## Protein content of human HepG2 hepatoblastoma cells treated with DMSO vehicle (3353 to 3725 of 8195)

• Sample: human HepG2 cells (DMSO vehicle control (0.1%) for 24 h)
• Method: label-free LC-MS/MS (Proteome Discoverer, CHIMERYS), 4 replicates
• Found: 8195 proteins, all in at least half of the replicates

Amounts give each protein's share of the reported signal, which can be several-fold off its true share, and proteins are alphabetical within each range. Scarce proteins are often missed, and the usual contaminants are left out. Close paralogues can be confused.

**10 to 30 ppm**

| gene name | accession | name |
| --- | --- | --- |
| ABCA1 | O95477 | Phospholipid-transporting ATPase ABCA1 |
| ABCB7 | O75027 | Iron-sulfur clusters transporter ABCB7, mitochondrial |
| ABCC4 | O15439 | ATP-binding cassette sub-family C member 4 |
| ACAD11 | Q709F0 | Acyl-CoA dehydrogenase family member 11 |
| ADAM17 | P78536 | Disintegrin and metalloproteinase domain-containing protein 17 |
| ADCY9 | O60503 | Adenylate cyclase type 9 |
| ADH4 | P08319 | All-trans-retinol dehydrogenase [NAD(+)] ADH4 |
| ADISSP | Q9GZN8 | Adipose-secreted signaling protein |
| AFG2A | Q8NB90 | ATPase family gene 2 protein homolog A |
| AGPAT1 | Q99943 | 1-acyl-sn-glycerol-3-phosphate acyltransferase alpha |
| AGTRAP | Q6RW13 | Type-1 angiotensin II receptor-associated protein |
| AIG1 | Q9NVV5 | Androgen-induced gene 1 protein |
| AKAP12 | Q02952 | A-kinase anchor protein 12 |
| AKAP13 | Q12802 | A-kinase anchor protein 13 |
| ALKBH5 | Q6P6C2 | RNA demethylase ALKBH5 |
| AMFR | Q9UKV5 | E3 ubiquitin-protein ligase AMFR |
| ANKHD1 | Q8IWZ3 | Ankyrin repeat and KH domain-containing protein 1 |
| ANKZF1 | Q9H8Y5 | tRNA endonuclease ANKZF1 |
| ANLN | Q9NQW6 | Anillin |
| APP | P05067 | Amyloid-beta precursor protein |
| ARFGEF1 | Q9Y6D6 | Brefeldin A-inhibited guanine nucleotide-exchange protein 1 |
| ARHGAP35 | Q9NRY4 | Rho GTPase-activating protein 35 |
| ARID4A | P29374 | AT-rich interactive domain-containing protein 4A |
| ARIH1 | Q9Y4X5 | E3 ubiquitin-protein ligase ARIH1 |
| ARL3 | P36405 | ADP-ribosylation factor-like protein 3 |
| ARL6IP1 | Q15041 | ADP-ribosylation factor-like protein 6-interacting protein 1 |
| ARL6IP4 | Q66PJ3 | ADP-ribosylation factor-like protein 6-interacting protein 4 |
| ARPC5L | Q9BPX5 | Actin-related protein 2/3 complex subunit 5-like protein |
| ASF1A | Q9Y294 | Histone chaperone ASF1A |
| ASMTL | O95671 | Probable bifunctional dTTP/UTP pyrophosphatase/methyltransferase protein |
| ATE1 | O95260 | Arginyl-tRNA--protein transferase 1 |
| ATP11A | P98196 | Phospholipid-transporting ATPase IH |
| ATP6AP2 | O75787 | Renin receptor |
| BCL2L1 | Q07817 | Bcl-2-like protein 1 |
| BRD4 | O60885 | Bromodomain-containing protein 4 |
| C1GALT1C1 | Q96EU7 | C1GALT1-specific chaperone 1 |
| CAMK1 | Q14012 | Calcium/calmodulin-dependent protein kinase type 1 |
| CASP8 | Q14790 | Caspase-8 |
| CBX4 | O00257 | E3 SUMO-protein ligase CBX4 |
| CCDC124 | Q96CT7 | Coiled-coil domain-containing protein 124 |
| CCDC14 | Q49A88 | Coiled-coil domain-containing protein 14 |
| CCDC88A | Q3V6T2 | Girdin |
| CCNY | Q8ND76 | Cyclin-Y |
| CCS | O14618 | Copper chaperone for superoxide dismutase |
| CD2BP2 | O95400 | CD2 antigen cytoplasmic tail-binding protein 2 |
| CDK11B | P21127 | Cyclin-dependent kinase 11B |
| CDK13 | Q14004 | Cyclin-dependent kinase 13 |
| CDK5 | Q00535 | Cyclin-dependent kinase 5 |
| CDK9 | P50750 | Cyclin-dependent kinase 9 |
| CDR2 | Q01850 | Cerebellar degeneration-related protein 2 |
| CDV3 | Q9UKY7 | Protein CDV3 homolog |
| CEP152 | O94986 | Centrosomal protein of 152 kDa |
| CFB | P00751 | Complement factor B |
| CHAF1B | Q13112 | Chromatin assembly factor 1 subunit B |
| CHKA | P35790 | Choline kinase alpha |
| CHMP1A | Q9HD42 | Charged multivesicular body protein 1a |
| CHTOP | Q9Y3Y2 | Chromatin target of PRMT1 protein |
| CIP2A | Q8TCG1 | Protein CIP2A |
| CLASP2 | O75122 | CLIP-associating protein 2 |
| CLIP1 | P30622 | CAP-Gly domain-containing linker protein 1 |
| CLIP2 | Q9UDT6 | CAP-Gly domain-containing linker protein 2 |
| CLTB | P09497 | Clathrin light chain B |
| CLYBL | Q8N0X4 | Citramalyl-CoA lyase, mitochondrial |
| CNOT10 | Q9H9A5 | CCR4-NOT transcription complex subunit 10 |
| CNOT2 | Q9NZN8 | CCR4-NOT transcription complex subunit 2 |
| CNOT3 | O75175 | CCR4-NOT transcription complex subunit 3 |
| COG8 | Q96MW5 | Conserved oligomeric Golgi complex subunit 8 |
| COL12A1 | Q99715 | Collagen alpha-1(XII) chain |
| COLGALT2 | Q8IYK4 | Procollagen galactosyltransferase 2 |
| COPS7B | Q9H9Q2 | COP9 signalosome complex subunit 7b |
| COPS8 | Q99627 | COP9 signalosome complex subunit 8 |
| COX11 | Q9Y6N1 | Cytochrome c oxidase assembly protein COX11, mitochondrial |
| COX15 | Q7KZN9 | Heme A synthase COX15 |
| COX17 | Q14061 | Cytochrome c oxidase copper chaperone |
| COX7A2L | O14548 | Cytochrome c oxidase subunit 7A2-like, mitochondrial |
| CTDP1 | Q9Y5B0 | RNA polymerase II subunit A C-terminal domain phosphatase |
| CTSL | P07711 | Procathepsin L |
| CUL7 | Q14999 | Cullin-7 |
| CWC15 | Q9P013 | Spliceosome-associated protein CWC15 homolog |
| CYP4F11 | Q9HBI6 | Cytochrome P450 4F11 |
| DAPK3 | O43293 | Death-associated protein kinase 3 |
| DCAF1 | Q9Y4B6 | DDB1- and CUL4-associated factor 1 |
| DCTN3 | O75935 | Dynactin subunit 3 |
| DCUN1D5 | Q9BTE7 | DCN1-like protein 5 |
| DERL2 | Q9GZP9 | Derlin-2 |
| DGLUCY | Q7Z3D6 | D-glutamate cyclase, mitochondrial |
| DHFR | P00374 | Dihydrofolate reductase |
| DHX35 | Q9H5Z1 | Probable ATP-dependent RNA helicase DHX35 |
| DHX40 | Q8IX18 | Probable ATP-dependent RNA helicase DHX40 |
| DHX57 | Q6P158 | Putative ATP-dependent RNA helicase DHX57 |
| DIPK2A | Q8NDZ4 | Divergent protein kinase domain 2A |
| DMAC2L | Q99766 | ATP synthase subunit s, mitochondrial |
| DNAJB12 | Q9NXW2 | DnaJ homolog subfamily B member 12 |
| DNAJC16 | Q9Y2G8 | DnaJ homolog subfamily C member 16 |
| DNPH1 | O43598 | 5-hydroxymethyl-dUMP N-hydrolase |
| DOCK5 | Q9H7D0 | Dedicator of cytokinesis protein 5 |
| DTD1 | Q8TEA8 | D-aminoacyl-tRNA deacylase 1 |
| DUS3L | Q96G46 | tRNA-dihydrouridine(47) synthase [NAD(P)(+)]-like |
| DYNLL2 | Q96FJ2 | Dynein light chain 2, cytoplasmic |
| EEF2K | O00418 | Eukaryotic elongation factor 2 kinase |
| EGFR | P00533 | Epidermal growth factor receptor |
| EGLN1 | Q9GZT9 | Egl nine homolog 1 |
| EIF1AX | P47813 | Eukaryotic translation initiation factor 1A, X-chromosomal |
| ELP2 | Q6IA86 | Elongator complex protein 2 |
| EMSY | Q7Z589 | BRCA2-interacting transcriptional repressor EMSY |
| ENTPD2 | Q9Y5L3 | Ectonucleoside triphosphate diphosphohydrolase 2 |
| ENTPD6 | O75354 | Ectonucleoside triphosphate diphosphohydrolase 6 |
| ENY2 | Q9NPA8 | Transcription and mRNA export factor ENY2 |
| EPB41L5 | Q9HCM4 | Band 4.1-like protein 5 |
| ESRP2 | Q9H6T0 | Epithelial splicing regulatory protein 2 |
| EXOC8 | Q8IYI6 | Exocyst complex component 8 |
| F10 | P00742 | Coagulation factor X |
| FAHD2A | Q96GK7 | Oxaloacetate tautomerase FAHD2A, mitochondrial |
| FAM184B | Q9ULE4 | Protein FAM184B |
| FAM50A | Q14320 | Protein FAM50A |
| FBXO38 | Q6PIJ6 | F-box only protein 38 |
| FDX1 | P10109 | Adrenodoxin, mitochondrial |
| FERMT1 | Q9BQL6 | Fermitin family homolog 1 |
| FKBP11 | Q9NYL4 | Peptidyl-prolyl cis-trans isomerase FKBP11 |
| FKBP7 | Q9Y680 | Peptidyl-prolyl cis-trans isomerase FKBP7 |
| FRA10AC1 | Q70Z53 | Protein FRA10AC1 |
| GAK | O14976 | Cyclin-G-associated kinase |
| GALNT4 | Q8N4A0 | Polypeptide N-acetylgalactosaminyltransferase 4 |
| GATAD2B | Q8WXI9 | Transcriptional repressor p66-beta |
| GDPD1 | Q8N9F7 | Lysophospholipase D GDPD1 |
| GLMN | Q92990 | Glomulin |
| GMPPA | Q96IJ6 | Mannose-1-phosphate guanylyltransferase regulatory subunit alpha |
| GOLGA1 | Q92805 | Golgin subfamily A member 1 |
| GOSR1 | O95249 | Golgi SNAP receptor complex member 1 |
| GPR107 | Q5VW38 | Protein GPR107 |
| GREB1 | Q4ZG55 | Protein GREB1 |
| GRN | P28799 | Progranulin |
| GTPBP3 | Q969Y2 | 5-taurinomethyluridine-[tRNA] synthase subunit GTPB3, mitochondrial |
| GXYLT1 | Q4G148 | Glucoside xylosyltransferase 1 |
| HELZ | P42694 | Probable helicase with zinc finger domain |
| HELZ2 | Q9BYK8 | 3'-5' exoribonuclease HELZ2 |
| HERC2 | O95714 | E3 ubiquitin-protein ligase HERC2 |
| HIF1AN | Q9NWT6 | Hypoxia-inducible factor 1-alpha inhibitor |
| HIP1R | O75146 | Huntingtin-interacting protein 1-related protein |
| HOOK1 | Q9UJC3 | Protein Hook homolog 1 |
| HSD3B7 | Q9H2F3 | 3 beta-hydroxysteroid dehydrogenase type 7 |
| HSPA12A | O43301 | Heat shock 70 kDa protein 12A |
| INCENP | Q9NQS7 | Inner centromere protein |
| INO80 | Q9ULG1 | Chromatin-remodeling ATPase INO80 |
| INPP5A | Q14642 | Inositol polyphosphate-5-phosphatase A |
| INTS10 | Q9NVR2 | Integrator complex subunit 10 |
| INTS11 | Q5TA45 | Integrator complex subunit 11 |
| INTS9 | Q9NV88 | Integrator complex subunit 9 |
| IPO11 | Q9UI26 | Importin-11 |
| IQGAP3 | Q86VI3 | Ras GTPase-activating-like protein IQGAP3 |
| IQSEC1 | Q6DN90 | IQ motif and SEC7 domain-containing protein 1 |
| IRF2BP1 | Q8IU81 | Interferon regulatory factor 2-binding protein 1 |
| ITPKA | P23677 | Inositol-trisphosphate 3-kinase A |
| JMJD6 | Q6NYC1 | Bifunctional arginine demethylase and lysyl-hydroxylase JMJD6 |
| KIAA1671 | Q9BY89 | Uncharacterized protein KIAA1671 |
| KIDINS220 | Q9ULH0 | Kinase D-interacting substrate of 220 kDa |
| KIF16B | Q96L93 | Kinesin-like protein KIF16B |
| KIF21A | Q7Z4S6 | Kinesin-like protein KIF21A |
| KIFBP | Q96EK5 | KIF-binding protein |
| KLC2 | Q9H0B6 | Kinesin light chain 2 |
| KMT2D | O14686 | Histone-lysine N-methyltransferase 2D |
| LAMTOR3 | Q9UHA4 | Ragulator complex protein LAMTOR3 |
| LRCH3 | Q96II8 | DISP complex protein LRCH3 |
| LRRC57 | Q8N9N7 | Leucine-rich repeat-containing protein 57 |
| LRRC8E | Q6NSJ5 | Volume-regulated anion channel subunit LRRC8E |
| LSM1 | O15116 | U6 snRNA-associated Sm-like protein LSm1 |
| LSM7 | Q9UK45 | U6 snRNA-associated Sm-like protein LSm7 |
| LTV1 | Q96GA3 | Protein LTV1 homolog |
| MCUR1 | Q96AQ8 | Mitochondrial calcium uniporter regulator 1 |
| MECP2 | P51608 | Methyl-CpG-binding protein 2 |
| MECR | Q9BV79 | Enoyl-[acyl-carrier-protein] reductase, mitochondrial |
| MED1 | Q15648 | Mediator of RNA polymerase II transcription subunit 1 |
| MED12 | Q93074 | Mediator of RNA polymerase II transcription subunit 12 |
| MED17 | Q9NVC6 | Mediator of RNA polymerase II transcription subunit 17 |
| MEN1 | O00255 | Menin |
| METTL1 | Q9UBP6 | tRNA (guanine-N(7)-)-methyltransferase |
| MFN1 | Q8IWA4 | Mitofusin-1 |
| MGST3 | O14880 | Glutathione S-transferase 3, mitochondrial |
| MMAB | Q96EY8 | Corrinoid adenosyltransferase MMAB |
| MOB1B | Q7L9L4 | MOB kinase activator 1B |
| MOCS1 | Q9NZB8 | Molybdenum cofactor biosynthesis protein 1 |
| MORC3 | Q14149 | MORC family CW-type zinc finger protein 3 |
| MOSPD2 | Q8NHP6 | Motile sperm domain-containing protein 2 |
| MRI1 | Q9BV20 | Methylthioribose-1-phosphate isomerase |
| MRPL54 | Q6P161 | Large ribosomal subunit protein mL54 |
| MSH3 | P20585 | DNA mismatch repair protein Msh3 |
| MT-CYB | P00156 | Cytochrome b |
| MTERF4 | Q7Z6M4 | Transcription termination factor 4, mitochondrial |
| MTM1 | Q13496 | Myotubularin |
| MTMR12 | Q9C0I1 | Myotubularin-related protein 12 |
| MYOF | Q9NZM1 | Myoferlin |
| NAGK | Q9UJ70 | N-acetyl-D-glucosamine kinase |
| NAPG | Q99747 | Gamma-soluble NSF attachment protein |
| NAT14 | Q8WUY8 | Probable N-acetyltransferase 14 |
| NCAPD3 | P42695 | Condensin-2 complex subunit D3 |
| NCAPG2 | Q86XI2 | Condensin-2 complex subunit G2 |
| NCOA3 | Q9Y6Q9 | Nuclear receptor coactivator 3 |
| NCOR1 | O75376 | Nuclear receptor corepressor 1 |
| NEDD4L | Q96PU5 | E3 ubiquitin-protein ligase NEDD4-like |
| NENF | Q9UMX5 | Neudesin |
| NEPRO | Q6NW34 | Nucleolus and neural progenitor protein |
| NFRKB | Q6P4R8 | Nuclear factor related to kappa-B-binding protein |
| NHS | Q6T4R5 | Actin remodeling regulator NHS |
| NLRX1 | Q86UT6 | NLR family member X1 |
| NMD3 | Q96D46 | 60S ribosomal export protein NMD3 |
| NOMO1 | Q15155 | BOS complex subunit NOMO1 |
| NOS1AP | O75052 | Carboxyl-terminal PDZ ligand of neuronal nitric oxide synthase protein |
| NRBP1 | Q9UHY1 | Nuclear receptor-binding protein |
| NSD3 | Q9BZ95 | Histone-lysine N-methyltransferase NSD3 |
| NSMCE3 | Q96MG7 | Non-structural maintenance of chromosomes element 3 homolog |
| NSMCE4A | Q9NXX6 | Non-structural maintenance of chromosomes element 4 homolog A |
| NT5DC1 | Q5TFE4 | 5'-nucleotidase domain-containing protein 1 |
| OGFOD3 | Q6PK18 | 2-oxoglutarate and iron-dependent oxygenase domain-containing protein 3 |
| ORC4 | O43929 | Origin recognition complex subunit 4 |
| OSBPL3 | Q9H4L5 | Oxysterol-binding protein-related protein 3 |
| OSGEP | Q9NPF4 | tRNA N6-adenosine threonylcarbamoyltransferase |
| OXNAD1 | Q96HP4 | Oxidoreductase NAD-binding domain-containing protein 1 |
| PAGE5 | Q96GU1 | P antigen family member 5 |
| PAK4 | O96013 | Serine/threonine-protein kinase PAK 4 |
| PANK4 | Q9NVE7 | 4'-phosphopantetheine phosphatase |
| PATL1 | Q86TB9 | Protein PAT1 homolog 1 |
| PAWR | Q96IZ0 | PRKC apoptosis WT1 regulator protein |
| PBK | Q96KB5 | Lymphokine-activated killer T-cell-originated protein kinase |
| PDCD5 | O14737 | Programmed cell death protein 5 |
| PDPK1 | O15530 | 3-phosphoinositide-dependent protein kinase 1 |
| PDSS2 | Q86YH6 | All trans-polyprenyl-diphosphate synthase PDSS2 |
| PDXP | Q96GD0 | Chronophin |
| PHF8 | Q9UPP1 | Histone lysine demethylase PHF8 |
| PHLDB1 | Q86UU1 | Pleckstrin homology-like domain family B member 1 |
| PHLDB2 | Q86SQ0 | Pleckstrin homology-like domain family B member 2 |
| PIKFYVE | Q9Y2I7 | 1-phosphatidylinositol 3-phosphate 5-kinase |
| PIP4K2C | Q8TBX8 | Phosphatidylinositol 5-phosphate 4-kinase type-2 gamma |
| PISD | Q9UG56 | Phosphatidylserine decarboxylase proenzyme, mitochondrial |
| PLCB3 | Q01970 | 1-phosphatidylinositol 4,5-bisphosphate phosphodiesterase beta-3 |
| PLCD1 | P51178 | 1-phosphatidylinositol 4,5-bisphosphate phosphodiesterase delta-1 |
| PLXNA1 | Q9UIW2 | Plexin-A1 |
| PLXND1 | Q9Y4D7 | Plexin-D1 |
| PM20D2 | Q8IYS1 | Xaa-Arg dipeptidase |
| PNKD | Q8N490 | Probable thioesterase PNKD |
| PNKP | Q96T60 | Bifunctional polynucleotide phosphatase/kinase |
| PNPLA4 | P41247 | Patatin-like phospholipase domain-containing protein 4 |
| POLG2 | Q9UHN1 | DNA polymerase subunit gamma-2 |
| POLR1D | P0DPB6 | DNA-directed RNA polymerases I and III subunit RPAC2 |
| POLR1G | O15446 | DNA-directed RNA polymerase I subunit RPA34 |
| POLR2D | O15514 | DNA-directed RNA polymerase II subunit RPB4 |
| POLR3D | P05423 | DNA-directed RNA polymerase III subunit RPC4 |
| POLR3E | Q9NVU0 | DNA-directed RNA polymerase III subunit RPC5 |
| PPHLN1 | Q8NEY8 | Periphilin-1 |
| PPP2R2A | P63151 | Serine/threonine-protein phosphatase 2A 55 kDa regulatory subunit B alpha isoform |
| PPP3CC | P48454 | Serine/threonine-protein phosphatase 2B catalytic subunit gamma isoform |
| PPP4R3B | Q5MIZ7 | Serine/threonine-protein phosphatase 4 regulatory subunit 3B |
| PRELID3B | Q9Y3B1 | PRELI domain containing protein 3B |
| PRPS2 | P11908 | Ribose-phosphate pyrophosphokinase 2 |
| PSMB6 | P28072 | Proteasome subunit beta type-6 |
| PSMD10 | O75832 | 26S proteasome non-ATPase regulatory subunit 10 |
| PTMA | P06454 | Prothymosin alpha |
| PTPN2 | P17706 | Tyrosine-protein phosphatase non-receptor type 2 |
| PURA | Q00577 | Transcriptional activator protein Pur-alpha |
| PXMP2 | Q9NR77 | Peroxisomal membrane protein 2 |
| PYM1 | Q9BRP8 | Partner of Y14 and mago |
| RAB12 | Q6IQ22 | Ras-related protein Rab-12 |
| RAB13 | P51153 | Ras-related protein Rab-13 |
| RAB20 | Q9NX57 | Ras-related protein Rab-20 |
| RABL3 | Q5HYI8 | Rab-like protein 3 |
| RANBP6 | O60518 | Ran-binding protein 6 |
| RAP2B | P61225 | Ras-related protein Rap-2b |
| RB1CC1 | Q8TDY2 | RB1-inducible coiled-coil protein 1 |
| RBM15B | Q8NDT2 | Putative RNA-binding protein 15B |
| RNF149 | Q8NC42 | E3 ubiquitin-protein ligase RNF149 |
| RPS6KA1 | Q15418 | Ribosomal protein S6 kinase alpha-1 |
| RRM2B | Q7LG56 | Ribonucleoside-diphosphate reductase subunit M2 B |
| RSL24D1 | Q9UHA3 | Probable ribosome biogenesis protein RLP24 |
| RSRC2 | Q7L4I2 | Arginine/serine-rich coiled-coil protein 2 |
| SAP130 | Q9H0E3 | Histone deacetylase complex subunit SAP130 |
| SBF1 | O95248 | Myotubularin-related protein 5 |
| SCLY | Q96I15 | Selenocysteine lyase |
| SCML2 | Q9UQR0 | Sex comb on midleg-like protein 2 |
| SCYL2 | Q6P3W7 | SCY1-like protein 2 |
| SDF2 | Q99470 | Stromal cell-derived factor 2 |
| SDHC | Q99643 | Succinate dehydrogenase cytochrome b560 subunit, mitochondrial |
| SEC61A2 | Q9H9S3 | Protein transport protein Sec61 subunit alpha isoform 2 |
| SEPTIN6 | Q14141 | Septin-6 |
| SETX | Q7Z333 | Probable helicase senataxin |
| SF3B4 | Q15427 | Splicing factor 3B subunit 4 |
| SFXN2 | Q96NB2 | Sideroflexin-2 |
| SGPP1 | Q9BX95 | Sphingosine-1-phosphate phosphatase 1 |
| SIL1 | Q9H173 | Nucleotide exchange factor SIL1 |
| SKIL | P12757 | Ski-like protein |
| SLC26A6 | Q9BXS9 | Solute carrier family 26 member 6 |
| SLC2A2 | P11168 | Solute carrier family 2, facilitated glucose transporter member 2 |
| SLC38A10 | Q9HBR0 | Solute carrier family 38 member 10 |
| SLC7A2 | P52569 | Cationic amino acid transporter 2 |
| SLC7A6 | Q92536 | Y+L amino acid transporter 2 |
| SLMAP | Q14BN4 | Sarcolemmal membrane-associated protein |
| SNRNP27 | Q8WVK2 | U4/U6.U5 small nuclear ribonucleoprotein 27 kDa protein |
| SNRPC | P09234 | U1 small nuclear ribonucleoprotein C |
| SNX33 | Q8WV41 | Sorting nexin-33 |
| SOWAHC | Q53LP3 | Ankyrin repeat domain-containing protein SOWAHC |
| SP3 | Q02447 | Transcription factor Sp3 |
| SPRY4 | Q9C004 | Protein sprouty homolog 4 |
| SQSTM1 | Q13501 | Sequestosome-1 |
| SRFBP1 | Q8NEF9 | Serum response factor-binding protein 1 |
| SRSF4 | Q08170 | Serine/arginine-rich splicing factor 4 |
| STARD7 | Q9NQZ5 | StAR-related lipid transfer protein 7, mitochondrial |
| STRIP1 | Q5VSL9 | Striatin-interacting protein 1 |
| STX4 | Q12846 | Syntaxin-4 |
| SUDS3 | Q9H7L9 | Sin3 histone deacetylase corepressor complex component SDS3 |
| SURF1 | Q15526 | Surfeit locus protein 1 |
| SUZ12 | Q15022 | Polycomb protein SUZ12 |
| SWAP70 | Q9UH65 | Switch-associated protein 70 |
| SYNE1 | Q8NF91 | Nesprin-1 |
| SYNJ2 | O15056 | Synaptojanin-2 |
| TAF5 | Q15542 | Transcription initiation factor TFIID subunit 5 |
| TASOR2 | Q5VWN6 | Protein TASOR 2 |
| TATDN1 | Q6P1N9 | Deoxyribonuclease TATDN1 |
| TBC1D13 | Q9NVG8 | TBC1 domain family member 13 |
| TBCC | Q15814 | Tubulin-specific chaperone C |
| TCF25 | Q9BQ70 | Ribosome quality control complex subunit TCF25 |
| TENT4B | Q8NDF8 | Terminal nucleotidyltransferase 4B |
| TERF2 | Q15554 | Telomeric repeat-binding factor 2 |
| TERF2IP | Q9NYB0 | Telomeric repeat-binding factor 2-interacting protein 1 |
| TFCP2 | Q12800 | Alpha-globin transcription factor CP2 |
| TFPI | P10646 | Tissue factor pathway inhibitor |
| THADA | Q6YHU6 | tRNA (32-2'-O)-methyltransferase regulator THADA |
| THNSL1 | Q8IYQ7 | Threonine synthase-like 1 |
| THOC7 | Q6I9Y2 | THO complex subunit 7 |
| TIMM8A | O60220 | Mitochondrial import inner membrane translocase subunit Tim8 A |
| TK1 | P04183 | Thymidine kinase, cytosolic |
| TMEM120A | Q9BXJ8 | Transmembrane protein 120A |
| TMEM135 | Q86UB9 | Transmembrane protein 135 |
| TMEM177 | Q53S58 | Transmembrane protein 177 |
| TMEM201 | Q5SNT2 | Transmembrane protein 201 |
| TOLLIP | Q9H0E2 | Toll-interacting protein |
| TOMM20 | Q15388 | Mitochondrial import receptor subunit TOM20 homolog |
| TOP3A | Q13472 | DNA topoisomerase 3-alpha |
| TOR1B | O14657 | Torsin-1B |
| TRABD | Q9H4I3 | TraB domain-containing protein |
| TRAM2 | Q15035 | Translocating chain-associated membrane protein 2 |
| TRIM15 | Q9C019 | E3 ubiquitin-protein ligase TRIM15 |
| TRIP10 | Q15642 | Cdc42-interacting protein 4 |
| TRMT112 | Q9UI30 | Multifunctional methyltransferase subunit TRM112-like protein |
| TRMT61A | Q96FX7 | tRNA (adenine(58)-N(1))-methyltransferase catalytic subunit TRMT61A |
| TTC13 | Q8NBP0 | Tetratricopeptide repeat protein 13 |
| TUBGCP3 | Q96CW5 | Gamma-tubulin complex component 3 |
| UACA | Q9BZF9 | Uveal autoantigen with coiled-coil domains and ankyrin repeats |
| UBA5 | Q9GZZ9 | Ubiquitin-like modifier-activating enzyme 5 |
| UBE2J1 | Q9Y385 | Ubiquitin-conjugating enzyme E2 J1 |
| UBLCP1 | Q8WVY7 | Ubiquitin-like domain-containing CTD phosphatase 1 |
| UBP1 | Q9NZI7 | Upstream-binding protein 1 |
| UFC1 | Q9Y3C8 | Ubiquitin-fold modifier-conjugating enzyme 1 |
| UQCRH | P07919 | Cytochrome b-c1 complex subunit 6, mitochondrial |
| USP28 | Q96RU2 | Ubiquitin carboxyl-terminal hydrolase 28 |
| USP4 | Q13107 | Ubiquitin carboxyl-terminal hydrolase 4 |
| VAMP8 | Q9BV40 | Vesicle-associated membrane protein 8 |
| VPS16 | Q9H269 | Vacuolar protein sorting-associated protein 16 homolog |
| VPS18 | Q9P253 | Vacuolar protein sorting-associated protein 18 homolog |
| VPS26B | Q4G0F5 | Vacuolar protein sorting-associated protein 26B |
| VPS51 | Q9UID3 | Vacuolar protein sorting-associated protein 51 homolog |
| VPS52 | Q8N1B4 | Vacuolar protein sorting-associated protein 52 homolog |
| VPS53 | Q5VIR6 | Vacuolar protein sorting-associated protein 53 homolog |
| VTI1B | Q9UEU0 | Vesicle transport through interaction with t-SNAREs homolog 1B |
| WASF2 | Q9Y6W5 | Actin-binding protein WASF2 |
| WDR26 | Q9H7D7 | WD repeat-containing protein 26 |
| WNK1 | Q9H4A3 | Serine/threonine-protein kinase WNK1 |
| YIF1A | O95070 | Protein YIF1A |
| YRDC | Q86U90 | Threonylcarbamoyl-AMP synthase |
| YTHDC2 | Q9H6S0 | 3'-5' RNA helicase YTHDC2 |
| ZC3H4 | Q9UPT8 | Zinc finger CCCH domain-containing protein 4 |
| ZFYVE16 | Q7Z3T8 | Zinc finger FYVE domain-containing protein 16 |
| ZNF148 | Q9UQR1 | Zinc finger protein 148 |
| ZNF516 | Q92618 | Zinc finger protein 516 |
| ZNF598 | Q86UK7 | E3 ubiquitin-protein ligase ZNF598 |
| ZWILCH | Q9H900 | Protein zwilch homolog |